## LOC100272907 (Alpha/beta hydrolase fold-3 domain-containing protein) in Zea mays

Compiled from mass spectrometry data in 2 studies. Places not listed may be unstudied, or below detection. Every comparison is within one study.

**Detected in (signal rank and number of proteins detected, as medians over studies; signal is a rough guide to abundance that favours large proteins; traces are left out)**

* leaf — no. 680 of 1400 (2 studies, 590 to 780)

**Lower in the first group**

* leaves of popcorn inbred line P2 (high nitrogen use efficiency) at V6 stage | low nitrogen (10% N) vs high nitrogen (100% N) | 1.7-fold (n=3)
* leaves of popcorn maize seedlings of the osmotic-tolerant inbred line 1824-2 | PEG osmotic stress vs control in tolerant line | quantified only in Tolerant control (n=3)
* leaves of popcorn maize seedlings of the osmotic-sensitive inbred line 1877-3 | PEG osmotic stress vs control in sensitive line | quantified only in Sensitive control (n=3)